Danio rerio amph, Amphiphysin

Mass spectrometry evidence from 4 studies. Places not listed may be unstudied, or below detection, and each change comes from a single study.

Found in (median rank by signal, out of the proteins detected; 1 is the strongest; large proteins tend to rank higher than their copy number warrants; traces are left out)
- larva | no. 1200 of 6000 (1 study)
- eye | no. 820 of 2700 (1 study)
- larval trunk | no. 3400 of 5700 (1 study)
- embryo | no. 4400 of 7700 (1 study)

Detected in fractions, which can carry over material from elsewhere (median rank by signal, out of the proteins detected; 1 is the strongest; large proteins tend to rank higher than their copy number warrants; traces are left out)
- retina photoreceptors, outer segments | no. 200 of 1000 (1 study)